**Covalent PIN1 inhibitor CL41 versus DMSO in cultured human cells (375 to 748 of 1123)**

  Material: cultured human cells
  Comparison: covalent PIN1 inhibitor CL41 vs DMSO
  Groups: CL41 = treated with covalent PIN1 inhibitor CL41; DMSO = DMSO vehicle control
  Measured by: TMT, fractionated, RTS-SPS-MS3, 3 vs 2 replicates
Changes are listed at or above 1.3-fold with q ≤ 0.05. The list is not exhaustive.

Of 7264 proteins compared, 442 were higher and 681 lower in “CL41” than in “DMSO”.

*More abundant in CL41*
  TMEM161A – Transmembrane protein 161A — 1.5×, 3/3 agree
  SLC1A4 – Neutral amino acid transporter A — 1.5×, 3/3 agree
  SRPRB – Signal recognition particle receptor subunit beta — 1.5×, 3/3 agree
  ADAM17 – Disintegrin and metalloproteinase domain-containing protein 17 — 1.5×, 3/3 agree
  ASNS – Asparagine synthetase [glutamine-hydrolyzing] — 1.5×, 3/3 agree
  EIF1AD – Probable RNA-binding protein EIF1AD — 1.5×, 3/3 agree
  TMED5 – Transmembrane emp24 domain-containing protein 5 — 1.5×, 3/3 agree
  ASB3 – Ankyrin repeat and SOCS box protein 3 — 1.5×, 3/3 agree
  NCEH1 – Neutral cholesterol ester hydrolase 1 — 1.5×, 3/3 agree
  PACC1 – Proton-activated chloride channel — 1.5×, 3/3 agree
  PRDX1 – Peroxiredoxin-1 — 1.5×, 3/3 agree
  PITHD1 – PITH domain-containing protein 1 — 1.5×, 3/3 agree
  MYH15 – Myosin-15 — 1.5×, 3/3 agree
  TGFB1 – Transforming growth factor beta-1 proprotein — 1.5×, 3/3 agree
  ZNF746 – Zinc finger protein 746 — 1.5×, 3/3 agree
  FUT1 – Galactoside alpha-(1,2)-fucosyltransferase 1 — 1.5×, 3/3 agree
  SDCBP – Syntenin-1 — 1.5×, 3/3 agree
  TTC1 – Tetratricopeptide repeat protein 1 — 1.5×, 3/3 agree
  EMC4 – ER membrane protein complex subunit 4 — 1.5×, 3/3 agree
  TPM4 – Tropomyosin alpha-4 chain — 1.5×, 3/3 agree
  IER3 – Radiation-inducible immediate-early gene IEX-1 — 1.5×, 3/3 agree
  ZNF845 – Zinc finger protein 845 — 1.5×, 3/3 agree
  NCKAP5L – Nck-associated protein 5-like — 1.5×, 3/3 agree
  CCNT2 – Cyclin-T2 — 1.5×, 3/3 agree
  YPEL5 – Protein yippee-like 5 — 1.5×, 3/3 agree
  CCS – Copper chaperone for superoxide dismutase — 1.5×, 3/3 agree
  G6PD – Glucose-6-phosphate 1-dehydrogenase — 1.5×, 3/3 agree
  CHMP4C – Charged multivesicular body protein 4c — 1.5×, 3/3 agree
  IFT25 – Intraflagellar transport protein 25 homolog — 1.5×, 3/3 agree
  JUNB – Transcription factor JunB — 1.5×, 3/3 agree
  EAF1 – ELL-associated factor 1 — 1.5×, 3/3 agree
  CCDC186 – Coiled-coil domain-containing protein 186 — 1.4×, 3/3 agree
  ZNF654 – Zinc finger protein 654 — 1.4×, 3/3 agree
  ZNF669 – Zinc finger protein 669 — 1.4×, 3/3 agree
  SGO1 – Shugoshin 1 — 1.4×, 3/3 agree
  ARMCX3 – Armadillo repeat-containing X-linked protein 3 — 1.4×, 3/3 agree
  CTH – Cystathionine gamma-lyase — 1.4×, 3/3 agree
  LRIF1 – Ligand-dependent nuclear receptor-interacting factor 1 — 1.4×, 3/3 agree
  LIG4 – DNA ligase 4 — 1.4×, 3/3 agree
  TRIM21 – E3 ubiquitin-protein ligase TRIM21 — 1.4×, 3/3 agree
  EMC7 – Endoplasmic reticulum membrane protein complex subunit 7 — 1.4×, 3/3 agree
  ZNF791 – Zinc finger protein 791 — 1.4×, 3/3 agree
  APPBP2 – Amyloid protein-binding protein 2 — 1.4×, 3/3 agree
  ASB6 – Ankyrin repeat and SOCS box protein 6 — 1.4×, 3/3 agree
  YIF1A – Protein YIF1A — 1.4×, 3/3 agree
  SLC33A1 – Acetyl-coenzyme A transporter 1 — 1.4×, 3/3 agree
  NABP1 – SOSS complex subunit B2 — 1.4×, 3/3 agree
  ACVR2A – Activin receptor type-2A — 1.4×, 3/3 agree
  SDF2 – Stromal cell-derived factor 2 — 1.4×, 3/3 agree
  POM121 – Nuclear envelope pore membrane protein POM 121 — 1.4×, 3/3 agree
  RBBP6 – E3 ubiquitin-protein ligase RBBP6 — 1.4×, 3/3 agree
  BICD1 – Protein bicaudal D homolog 1 — 1.4×, 3/3 agree
  PTGR1 – Prostaglandin reductase 1 — 1.4×, 3/3 agree
  SEC11C – Signal peptidase complex catalytic subunit SEC11C — 1.4×, 3/3 agree
  BACH1 – Transcription regulator protein BACH1 — 1.4×, 3/3 agree
  UBE2S – Ubiquitin-conjugating enzyme E2 S — 1.4×, 3/3 agree
  NUDT9 – ADP-ribose pyrophosphatase, mitochondrial — 1.4×, 3/3 agree
  STX5 – Syntaxin-5 — 1.4×, 3/3 agree
  SEC22B – Vesicle-trafficking protein SEC22b — 1.4×, 3/3 agree
  COL1A1 – Collagen alpha-1(I) chain — 1.4×, 3/3 agree
  PDLIM3 – PDZ and LIM domain protein 3 — 1.4×, 3/3 agree
  THEM4 – Acyl-coenzyme A thioesterase THEM4 — 1.4×, 3/3 agree
  CUL7 – Cullin-7 — 1.4×, 3/3 agree
  GOT1 – Aspartate aminotransferase, cytoplasmic — 1.4×, 3/3 agree
  NDFIP1 – NEDD4 family-interacting protein 1 — 1.4×, 3/3 agree
  TUFT1 – Tuftelin — 1.4×, 3/3 agree
  ALKBH6 – Probable RNA/DNA demethylase ALKBH6 — 1.4×, 3/3 agree
  FBXO22 – F-box only protein 22 — 1.4×, 3/3 agree
  ARL6IP1 – ADP-ribosylation factor-like protein 6-interacting protein 1 — 1.4×, 3/3 agree
  VWA5A – von Willebrand factor A domain-containing protein 5A — 1.4×, 3/3 agree
  SERPINF1 – Pigment epithelium-derived factor — 1.4×, 3/3 agree
  RPAP2 – Putative RNA polymerase II subunit B1 CTD phosphatase RPAP2 — 1.4×, 3/3 agree
  CKAP2L – Cytoskeleton-associated protein 2-like — 1.4×, 3/3 agree
  LATS2 – Serine/threonine-protein kinase LATS2 — 1.4×, 3/3 agree
  ZRANB1 – Ubiquitin thioesterase ZRANB1 — 1.4×, 3/3 agree
  ZKSCAN3 – Zinc finger protein with KRAB and SCAN domains 3 — 1.4×, 3/3 agree
  FRS2 – Fibroblast growth factor receptor substrate 2 — 1.4×, 3/3 agree
  UQCC4 – Ubiquinol-cytochrome c reductase complex assembly factor 4 — 1.4×, 3/3 agree
  LYSMD1 – LysM and putative peptidoglycan-binding domain-containing protein 1 — 1.4×, 3/3 agree
  ASPH – Aspartyl/asparaginyl beta-hydroxylase — 1.4×, 3/3 agree
  FBRS – Probable fibrosin-1 — 1.4×, 3/3 agree
  PROCR – Endothelial protein C receptor — 1.4×, 3/3 agree
  AGPAT4 – 1-acyl-sn-glycerol-3-phosphate acyltransferase delta — 1.4×, 3/3 agree
  UBFD1 – Ubiquitin domain-containing protein UBFD1 — 1.4×, 3/3 agree
  GNL2 – Nucleolar GTP-binding protein 2 — 1.4×, 3/3 agree
  SPTY2D1 – Protein SPT2 homolog — 1.4×, 3/3 agree
  STK38L – Serine/threonine-protein kinase 38-like — 1.4×, 3/3 agree
  NMNAT1 – Nicotinamide/nicotinic acid mononucleotide adenylyltransferase 1 — 1.4×, 3/3 agree
  TXNRD1 – Thioredoxin reductase 1, cytoplasmic — 1.4×, 3/3 agree
  TAP1 – Antigen peptide transporter 1 — 1.4×, 3/3 agree
  CARD19 – Caspase recruitment domain-containing protein 19 — 1.4×, 3/3 agree
  C3orf38 – Uncharacterized protein C3orf38 — 1.4×, 3/3 agree
  MFGE8 – Lactadherin — 1.4×, 3/3 agree
  FOSL2 – Fos-related antigen 2 — 1.4×, 3/3 agree
  SF3B4 – Splicing factor 3B subunit 4 — 1.4×, 3/3 agree
  MOB2 – MOB kinase activator 2 — 1.4×, 3/3 agree
  ORC1 – Origin recognition complex subunit 1 — 1.4×, 3/3 agree
  SERINC1 – Serine incorporator 1 — 1.4×, 3/3 agree
  HSPA5 – Endoplasmic reticulum chaperone BiP — 1.4×, 3/3 agree
  ZKSCAN8 – Zinc finger protein with KRAB and SCAN domains 8 — 1.4×, 3/3 agree
  ACOT13 – Acyl-coenzyme A thioesterase 13 — 1.4×, 3/3 agree
  TAP2 – Antigen peptide transporter 2 — 1.4×, 3/3 agree
  INCENP – Inner centromere protein — 1.4×, 3/3 agree
  IST1 – IST1 homolog — 1.4×, 3/3 agree
  ALDH2 – Aldehyde dehydrogenase, mitochondrial — 1.4×, 3/3 agree
  PCGF5 – Polycomb group RING finger protein 5 — 1.4×, 3/3 agree
  PTRH2 – Peptidyl-tRNA hydrolase 2, mitochondrial — 1.4×, 3/3 agree
  C12orf60 – Uncharacterized protein C12orf60 — 1.4×, 3/3 agree
  FBXO2 – F-box only protein 2 — 1.4×, 3/3 agree
  EMC1 – ER membrane protein complex subunit 1 — 1.4×, 3/3 agree
  MICB – MHC class I polypeptide-related sequence B — 1.4×, 3/3 agree
  CHMP5 – Charged multivesicular body protein 5 — 1.4×, 3/3 agree
  WDR53 – WD repeat-containing protein 53 — 1.4×, 3/3 agree
  AP1S1 – AP-1 complex subunit sigma-1A — 1.4×, 3/3 agree
  HEMK2 – Methyltransferase HEMK2 — 1.4×, 3/3 agree
  LRRC8A – Volume-regulated anion channel subunit LRRC8A — 1.4×, 3/3 agree
  PAAT – ATPase PAAT — 1.4×, 3/3 agree
  DIP2C – Disco-interacting protein 2 homolog C — 1.4×, 3/3 agree
  TP53RK – EKC/KEOPS complex subunit TP53RK — 1.4×, 3/3 agree
  NIT1 – Deaminated glutathione amidase — 1.4×, 3/3 agree
  PRDX4 – Peroxiredoxin-4 — 1.4×, 3/3 agree
  FAF2 – FAS-associated factor 2 — 1.4×, 3/3 agree
  SLC3A2 – Amino acid transporter heavy chain SLC3A2 — 1.4×, 3/3 agree
  SLC20A2 – Sodium-dependent phosphate transporter 2 — 1.4×, 3/3 agree
  CHMP1B – Charged multivesicular body protein 1b — 1.4×, 3/3 agree
  KCTD10 – BTB/POZ domain-containing adapter for CUL3-mediated RhoA degradation protein 3 — 1.4×, 3/3 agree
  GBE1 – 1,4-alpha-glucan-branching enzyme — 1.4×, 3/3 agree
  ZNF525 – Zinc finger protein 525 — 1.4×, 3/3 agree
  HSCB – Iron-sulfur cluster co-chaperone protein HscB — 1.4×, 3/3 agree
  TMCO1 – Calcium load-activated calcium channel — 1.4×, 3/3 agree
  TRAM1 – Translocating chain-associated membrane protein 1 — 1.4×, 3/3 agree
  SMOX – Spermine oxidase — 1.4×, 3/3 agree
  MGAT1 – Alpha-1,3-mannosyl-glycoprotein 2-beta-N-acetylglucosaminyltransferase — 1.4×, 3/3 agree
  ZNF805 – Zinc finger protein 805 — 1.4×, 3/3 agree
  BUD31 – Protein BUD31 homolog — 1.4×, 3/3 agree
  CLCC1 – Chloride channel CLIC-like protein 1 — 1.4×, 3/3 agree
  PREPL – Prolyl endopeptidase-like — 1.4×, 3/3 agree
  DMTF1 – Cyclin-D-binding Myb-like transcription factor 1 — 1.4×, 3/3 agree
  TOM1 – Target of Myb1 membrane trafficking protein — 1.4×, 3/3 agree
  GOLGA5 – Golgin subfamily A member 5 — 1.4×, 3/3 agree
  YIPF3 – Protein YIPF3 — 1.4×, 3/3 agree
  SEC24D – Protein transport protein Sec24D — 1.4×, 3/3 agree
  UBE2A – Ubiquitin-conjugating enzyme E2 A — 1.4×, 3/3 agree
  MTX3 – Metaxin-3 — 1.4×, 3/3 agree
  HSPA8 – Heat shock cognate 71 kDa protein — 1.4×, 3/3 agree
  TMEM230 – Transmembrane protein 230 — 1.4×, 3/3 agree
  PVR – Poliovirus receptor — 1.4×, 3/3 agree
  ARF4 – ADP-ribosylation factor 4 — 1.4×, 3/3 agree
  HLA-E – HLA class I histocompatibility antigen, alpha chain E — 1.4×, 3/3 agree
  ACTR6 – Actin-related protein 6 — 1.4×, 3/3 agree
  TICAM1 – TIR domain-containing adapter molecule 1 — 1.4×, 3/3 agree
  TUT7 – Terminal uridylyltransferase 7 — 1.4×, 3/3 agree
  ZNHIT1 – Zinc finger HIT domain-containing protein 1 — 1.3×, 3/3 agree
  PLD3 – 5'-3' exonuclease PLD3 — 1.3×, 3/3 agree
  TMEM33 – Transmembrane protein 33 — 1.3×, 3/3 agree
  SLC30A7 – Zinc transporter 7 — 1.3×, 3/3 agree
  ZNF622 – Cytoplasmic 60S subunit biogenesis factor ZNF622 — 1.3×, 3/3 agree
  LARP6 – La-related protein 6 — 1.3×, 3/3 agree
  KCTD9 – BTB/POZ domain-containing protein KCTD9 — 1.3×, 3/3 agree
  AAR2 – Protein AAR2 homolog — 1.3×, 3/3 agree
  APOE – Apolipoprotein E — 1.3×, 3/3 agree
  CMAS – N-acylneuraminate cytidylyltransferase — 1.3×, 3/3 agree
  ALG2 – Alpha-1,3/1,6-mannosyltransferase ALG2 — 1.3×, 3/3 agree
  DNAJB1 – DnaJ homolog subfamily B member 1 — 1.3×, 3/3 agree
  CENPC – Centromere protein C — 1.3×, 3/3 agree
  YJU2B – Probable splicing factor YJU2B — 1.3×, 3/3 agree
  SPRYD7 – SPRY domain-containing protein 7 — 1.3×, 3/3 agree
  TRIM44 – Tripartite motif-containing protein 44 — 1.3×, 3/3 agree
  PELO – Protein pelota homolog — 1.3×, 3/3 agree
  PXDC1 – PX domain-containing protein 1 — 1.3×, 3/3 agree
  DNAJA1 – DnaJ homolog subfamily A member 1 — 1.3×, 3/3 agree
  CA13 – Carbonic anhydrase 13 — 1.3×, 3/3 agree
  ASF1A – Histone chaperone ASF1A — 1.3×, 3/3 agree
  PSAT1 – Phosphoserine aminotransferase — 1.3×, 3/3 agree
  RNF25 – E3 ubiquitin-protein ligase RNF25 — 1.3×, 3/3 agree
  MAP1B – Microtubule-associated protein 1B — 1.3×, 3/3 agree
  EPHX1 – Epoxide hydrolase 1 — 1.3×, 3/3 agree
  FAM110C – Protein FAM110C — 1.3×, 3/3 agree
  SC5D – Lathosterol oxidase — 1.3×, 3/3 agree
  SOD2 – Superoxide dismutase [Mn], mitochondrial — 1.3×, 3/3 agree
  ZNF670 – Zinc finger protein 670 — 1.3×, 3/3 agree
  CDCA8 – Borealin — 1.3×, 3/3 agree
  ANLN – Anillin — 1.3×, 3/3 agree
  NFXL1 – NF-X1-type zinc finger protein NFXL1 — 1.3×, 3/3 agree
  NCDN – Neurochondrin — 1.3×, 3/3 agree
  DHRS7B – Dehydrogenase/reductase SDR family member 7B — 1.3×, 3/3 agree
  PHLDA2 – Pleckstrin homology-like domain family A member 2 — 1.3×, 3/3 agree

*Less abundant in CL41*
  CASP8AP2 – CASP8-associated protein 2 — 1.6×, 3/3 agree
  LAMA5 – Laminin subunit alpha-5 — 1.6×, 3/3 agree
  JADE1 – Protein Jade-1 — 1.6×, 3/3 agree
  NLRP2 – NACHT, LRR and PYD domains-containing protein 2 — 1.6×, 3/3 agree
  SLC26A2 – Sulfate transporter — 1.6×, 3/3 agree
  RBM41 – RNA-binding protein 41 — 1.6×, 3/3 agree
  JAG2 – Protein jagged-2 — 1.6×, 3/3 agree
  ACAP3 – Arf-GAP with coiled-coil, ANK repeat and PH domain-containing protein 3 — 1.6×, 3/3 agree
  TARS2 – Threonine--tRNA ligase, mitochondrial — 1.6×, 3/3 agree
  CD109 – CD109 antigen — 1.6×, 3/3 agree
  MAP3K11 – Mitogen-activated protein kinase kinase kinase 11 — 1.6×, 3/3 agree
  GJC1 – Gap junction gamma-1 protein — 1.6×, 3/3 agree
  NR2F1 – COUP transcription factor 1 — 1.6×, 3/3 agree
  VANGL1 – Vang-like protein 1 — 1.6×, 3/3 agree
  MACC1 – Metastasis-associated in colon cancer protein 1 — 1.6×, 3/3 agree
  TOM1L2 – TOM1-like protein 2 — 1.6×, 3/3 agree
  KEAP1 – Kelch-like ECH-associated protein 1 — 1.6×, 3/3 agree
  CLDN3 – Claudin-3 — 1.6×, 3/3 agree
  TCF12 – Transcription factor 12 — 1.6×, 3/3 agree
  COL6A2 – Collagen alpha-2(VI) chain — 1.6×, 3/3 agree
  ZNF462 – Zinc finger protein 462 — 1.6×, 3/3 agree
  CDC25C – M-phase inducer phosphatase 3 — 1.6×, 3/3 agree
  SEMA4C – Semaphorin-4C — 1.6×, 3/3 agree
  TPGS1 – Tubulin polyglutamylase complex subunit 1 — 1.6×, 3/3 agree
  RPUSD3 – Mitochondrial mRNA pseudouridine synthase RPUSD3 — 1.6×, 3/3 agree
  NFIX – Nuclear factor 1 X-type — 1.6×, 3/3 agree
  DAG1 – Dystroglycan 1 — 1.6×, 3/3 agree
  EVPL – Envoplakin — 1.6×, 3/3 agree
  RIN1 – Ras and Rab interactor 1 — 1.6×, 3/3 agree
  PABIR2 – PABIR family member 2 — 1.6×, 3/3 agree
  HIRIP3 – HIRA-interacting protein 3 — 1.6×, 3/3 agree
  CEP135 – Centrosomal protein of 135 kDa — 1.6×, 3/3 agree
  BRWD1 – Bromodomain and WD repeat-containing protein 1 — 1.6×, 3/3 agree
  PRELID3B – PRELI domain containing protein 3B — 1.6×, 3/3 agree
  KNL1 – Outer kinetochore KNL1 complex subunit KNL1 — 1.6×, 3/3 agree
  ZBED4 – Zinc finger BED domain-containing protein 4 — 1.6×, 3/3 agree
  RBM23 – Probable RNA-binding protein 23 — 1.6×, 3/3 agree
  COA7 – Cytochrome c oxidase assembly factor 7 — 1.5×, 3/3 agree
  DNAAF5 – Dynein axonemal assembly factor 5 — 1.5×, 3/3 agree
  WDR35 – WD repeat-containing protein 35 — 1.5×, 3/3 agree
  USP1 – Ubiquitin carboxyl-terminal hydrolase 1 — 1.5×, 3/3 agree
  NCOR2 – Nuclear receptor corepressor 2 — 1.5×, 3/3 agree
  SLBP – Histone RNA hairpin-binding protein — 1.5×, 3/3 agree
  PTPRU – Receptor-type tyrosine-protein phosphatase U — 1.5×, 3/3 agree
  FANCG – Fanconi anemia group G protein — 1.5×, 3/3 agree
  PPP1R14B – Protein phosphatase 1 regulatory subunit 14B — 1.5×, 3/3 agree
  MROH1 – Maestro heat-like repeat-containing protein family member 1 — 1.5×, 3/3 agree
  MARCKS – Myristoylated alanine-rich C-kinase substrate — 1.5×, 3/3 agree
  TIPIN – TIMELESS-interacting protein — 1.5×, 3/3 agree
  SNAPC2 – snRNA-activating protein complex subunit 2 — 1.5×, 3/3 agree
  ALMS1 – Centrosome-associated protein ALMS1 — 1.5×, 3/3 agree
  PDE8A – High affinity cAMP-specific and IBMX-insensitive 3',5'-cyclic phosphodiesterase 8A — 1.5×, 3/3 agree
  ATM – Serine-protein kinase ATM — 1.5×, 3/3 agree
  L3MBTL2 – Lethal(3)malignant brain tumor-like protein 2 — 1.5×, 3/3 agree
  H1-10 – Histone H1.10 — 1.5×, 3/3 agree
  SEMA6B – Semaphorin-6B — 1.5×, 3/3 agree
  FAM3C – Protein FAM3C — 1.5×, 3/3 agree
  UVSSA – UV-stimulated scaffold protein A — 1.5×, 3/3 agree
  CEP192 – Centrosomal protein of 192 kDa — 1.5×, 3/3 agree
  RBBP8 – DNA endonuclease RBBP8 — 1.5×, 3/3 agree
  ZFYVE26 – Zinc finger FYVE domain-containing protein 26 — 1.5×, 3/3 agree
  ERBB2 – Receptor tyrosine-protein kinase erbB-2 — 1.5×, 3/3 agree
  RAI1 – Retinoic acid-induced protein 1 — 1.5×, 3/3 agree
  HMG20B – SWI/SNF-related matrix-associated actin-dependent regulator of chromatin subfamily E member 1-related — 1.5×, 3/3 agree
  AP5M1 – AP-5 complex subunit mu-1 — 1.5×, 3/3 agree
  PTCD2 – Pentatricopeptide repeat-containing protein 2, mitochondrial — 1.5×, 3/3 agree
  PHLDB2 – Pleckstrin homology-like domain family B member 2 — 1.5×, 3/3 agree
  ZNF587B – Zinc finger protein 587B — 1.5×, 3/3 agree
  FGD6 – FYVE, RhoGEF and PH domain-containing protein 6 — 1.5×, 3/3 agree
  AMOTL1 – Angiomotin-like protein 1 — 1.5×, 3/3 agree
  TTC31 – Tetratricopeptide repeat protein 31 — 1.5×, 3/3 agree
  CEP57 – Centrosomal protein of 57 kDa — 1.5×, 3/3 agree
  PRELID1 – PRELI domain-containing protein 1, mitochondrial — 1.5×, 3/3 agree
  YAP1 – Transcriptional coactivator YAP1 — 1.5×, 3/3 agree
  MPLKIP – M-phase-specific PLK1-interacting protein — 1.5×, 3/3 agree
  DTX3L – E3 ubiquitin-protein ligase DTX3L — 1.5×, 3/3 agree
  DNM3 – Dynamin-3 — 1.5×, 3/3 agree
  PIBF1 – Progesterone-induced-blocking factor 1 — 1.5×, 3/3 agree
  PRR12 – Proline-rich protein 12 — 1.5×, 3/3 agree
  IFT57 – Intraflagellar transport protein 57 homolog — 1.5×, 3/3 agree
  RUNX2 – Runt-related transcription factor 2 — 1.5×, 3/3 agree
  FURIN – Furin — 1.5×, 3/3 agree
  TINAGL1 – Tubulointerstitial nephritis antigen-like — 1.5×, 3/3 agree
  SPRYD3 – SPRY domain-containing protein 3 — 1.5×, 3/3 agree
  USP37 – Ubiquitin carboxyl-terminal hydrolase 37 — 1.5×, 3/3 agree
  RHPN2 – Rhophilin-2 — 1.5×, 3/3 agree
  POLE2 – DNA polymerase epsilon subunit 2 — 1.5×, 3/3 agree
  ZNF512B – Zinc finger protein 512B — 1.5×, 3/3 agree
  AMZ2 – Archaemetzincin-2 — 1.5×, 3/3 agree
  SLC29A2 – Equilibrative nucleoside transporter 2 — 1.5×, 3/3 agree
  MEX3D – RNA-binding protein MEX3D — 1.5×, 3/3 agree
  LRCH4 – Leucine-rich repeat and calponin homology domain-containing protein 4 — 1.5×, 3/3 agree
  MTO1 – 5-taurinomethyluridine-[tRNA] synthase subunit MTO1, mitochondrial — 1.5×, 3/3 agree
  SLF2 – SMC5-SMC6 complex localization factor protein 2 — 1.5×, 3/3 agree
  RLIM – E3 ubiquitin-protein ligase RLIM — 1.5×, 3/3 agree
  BRAT1 – Integrator complex assembly factor BRAT1 — 1.5×, 3/3 agree
  KIAA0753 – Protein moonraker — 1.5×, 3/3 agree
  EFNB2 – Ephrin-B2 — 1.5×, 3/3 agree
  NECTIN1 – Nectin-1 — 1.5×, 3/3 agree
  ATAD2 – ATPase family AAA domain-containing protein 2 — 1.5×, 3/3 agree
  PPL – Periplakin — 1.5×, 3/3 agree
  SHPRH – E3 ubiquitin-protein ligase SHPRH — 1.5×, 3/3 agree
  LAMB1 – Laminin subunit beta-1 — 1.5×, 3/3 agree
  ID1 – DNA-binding protein inhibitor ID-1 — 1.5×, 3/3 agree
  GPBP1 – Vasculin — 1.5×, 3/3 agree
  RAD51C – DNA repair protein RAD51 homolog 3 — 1.5×, 3/3 agree
  CBX6 – Chromobox protein homolog 6 — 1.5×, 3/3 agree
  LAMC1 – Laminin subunit gamma-1 — 1.5×, 3/3 agree
  POLR2J – DNA-directed RNA polymerase II subunit RPB11-a — 1.5×, 3/3 agree
  ANO1 – Anoctamin-1 — 1.5×, 3/3 agree
  RARA – Retinoic acid receptor alpha — 1.5×, 3/3 agree
  CDC42EP4 – Cdc42 effector protein 4 — 1.5×, 3/3 agree
  FBRSL1 – Fibrosin-1-like protein — 1.5×, 3/3 agree
  TNFRSF21 – Tumor necrosis factor receptor superfamily member 21 — 1.5×, 3/3 agree
  ANKMY2 – Ankyrin repeat and MYND domain-containing protein 2 — 1.5×, 3/3 agree
  WWP2 – NEDD4-like E3 ubiquitin-protein ligase WWP2 — 1.5×, 3/3 agree
  MYCBP2 – E3 ubiquitin-protein ligase MYCBP2 — 1.5×, 3/3 agree
  CCDC71L – Coiled-coil domain-containing protein 71L — 1.5×, 3/3 agree
  VSNL1 – Visinin-like protein 1 — 1.5×, 3/3 agree
  PLCB4 – 1-phosphatidylinositol 4,5-bisphosphate phosphodiesterase beta-4 — 1.5×, 3/3 agree
  ESPL1 – Separin — 1.5×, 3/3 agree
  EGFR – Epidermal growth factor receptor — 1.5×, 3/3 agree
  FANCD2 – Fanconi anemia group D2 protein — 1.5×, 3/3 agree
  DENND3 – DENN domain-containing protein 3 — 1.5×, 3/3 agree
  SAMD1 – Sterile alpha motif domain-containing protein 1 — 1.5×, 3/3 agree
  SBF2 – Myotubularin-related protein 13 — 1.5×, 3/3 agree
  PTK7 – Inactive tyrosine-protein kinase 7 — 1.5×, 3/3 agree
  STK33 – Serine/threonine-protein kinase 33 — 1.5×, 3/3 agree
  EEIG2 – EEIG family member 2 — 1.5×, 3/3 agree
  CAMK4 – Calcium/calmodulin-dependent protein kinase type IV — 1.5×, 3/3 agree
  RAD51AP1 – RAD51-associated protein 1 — 1.5×, 3/3 agree
  MPP2 – MAGUK p55 subfamily member 2 — 1.5×, 3/3 agree
  CPA4 – Carboxypeptidase A4 — 1.5×, 3/3 agree
  NAV1 – Neuron navigator 1 — 1.5×, 3/3 agree
  C9orf40 – Uncharacterized protein C9orf40 — 1.5×, 3/3 agree
  POLD3 – DNA polymerase delta subunit 3 — 1.5×, 3/3 agree
  TRIM27 – Zinc finger protein RFP — 1.5×, 3/3 agree
  S100A14 – Protein S100-A14 — 1.5×, 3/3 agree
  C5orf24 – UPF0461 protein C5orf24 — 1.5×, 3/3 agree
  TMEM131L – Transmembrane protein 131-like — 1.5×, 3/3 agree
  TIMELESS – Protein timeless homolog — 1.5×, 3/3 agree
  ZBTB33 – Transcriptional regulator Kaiso — 1.5×, 3/3 agree
  SCLT1 – Sodium channel and clathrin linker 1 — 1.5×, 3/3 agree
  CTDSP1 – Carboxy-terminal domain RNA polymerase II polypeptide A small phosphatase 1 — 1.5×, 3/3 agree
  TRMT2B – tRNA (uracil-5-)-methyltransferase homolog B — 1.5×, 3/3 agree
  MSX2 – Homeobox protein MSX-2 — 1.5×, 3/3 agree
  SIX4 – Homeobox protein SIX4 — 1.5×, 3/3 agree
  ADGRE5 – Adhesion G protein-coupled receptor E5 — 1.5×, 3/3 agree
  MTERF1 – Transcription termination factor 1, mitochondrial — 1.5×, 3/3 agree
  NES – Nestin — 1.5×, 3/3 agree
  HELLS – Lymphoid-specific helicase — 1.5×, 3/3 agree
  MRM1 – rRNA methyltransferase 1, mitochondrial — 1.5×, 3/3 agree
  HIRA – Protein HIRA — 1.5×, 3/3 agree
  PITPNM1 – Membrane-associated phosphatidylinositol transfer protein 1 — 1.5×, 3/3 agree
  E2F6 – Transcription factor E2F6 — 1.5×, 3/3 agree
  DOT1L – Histone-lysine N-methyltransferase, H3 lysine-79 specific — 1.5×, 3/3 agree
  SATB2 – DNA-binding protein SATB2 — 1.4×, 3/3 agree
  UBASH3B – Ubiquitin-associated and SH3 domain-containing protein B — 1.4×, 3/3 agree
  RPGR – X-linked retinitis pigmentosa GTPase regulator — 1.4×, 3/3 agree
  SAMD12 – Sterile alpha motif domain-containing protein 12 — 1.4×, 3/3 agree
  GRB7 – Growth factor receptor-bound protein 7 — 1.4×, 3/3 agree
  PDE4A – 3',5'-cyclic-AMP phosphodiesterase 4A — 1.4×, 3/3 agree
  EXTL3 – Exostosin-like 3 — 1.4×, 3/3 agree
  CSPG4 – Chondroitin sulfate proteoglycan 4 — 1.4×, 3/3 agree
  MSH2 – DNA mismatch repair protein Msh2 — 1.4×, 3/3 agree
  RELL1 – RELT-like protein 1 — 1.4×, 3/3 agree
  STAT6 – Signal transducer and activator of transcription 6 — 1.4×, 3/3 agree
  ARHGEF10L – Rho guanine nucleotide exchange factor 10-like protein — 1.4×, 3/3 agree
  RTTN – Rotatin — 1.4×, 3/3 agree
  SKP2 – S-phase kinase-associated protein 2 — 1.4×, 3/3 agree
  GGA2 – ADP-ribosylation factor-binding protein GGA2 — 1.4×, 3/3 agree
  UBR3 – E3 ubiquitin-protein ligase UBR3 — 1.4×, 3/3 agree
  OXR1 – Oxidation resistance protein 1 — 1.4×, 3/3 agree
  RAP1GAP – Rap1 GTPase-activating protein 1 — 1.4×, 3/3 agree
  CASP10 – Caspase-10 — 1.4×, 3/3 agree
  SSX2IP – Afadin- and alpha-actinin-binding protein — 1.4×, 3/3 agree
  NOS1AP – Carboxyl-terminal PDZ ligand of neuronal nitric oxide synthase protein — 1.4×, 3/3 agree
  AHDC1 – Transcription factor Gibbin — 1.4×, 3/3 agree
  PPP1R15B – Protein phosphatase 1 regulatory subunit 15B — 1.4×, 3/3 agree
  SCD – Stearoyl-CoA desaturase — 1.4×, 3/3 agree
  LIMCH1 – LIM and calponin homology domains-containing protein 1 — 1.4×, 3/3 agree
  ZHX3 – Zinc fingers and homeoboxes protein 3 — 1.4×, 3/3 agree
  CABLES1 – CDK5 and ABL1 enzyme substrate 1 — 1.4×, 3/3 agree
  NIN – Ninein — 1.4×, 3/3 agree
  CDC20 – Cell division cycle protein 20 homolog — 1.4×, 3/3 agree
  ZBED1 – E3 SUMO-protein ligase ZBED1 — 1.4×, 3/3 agree
  FANCB – Fanconi anemia group B protein — 1.4×, 3/3 agree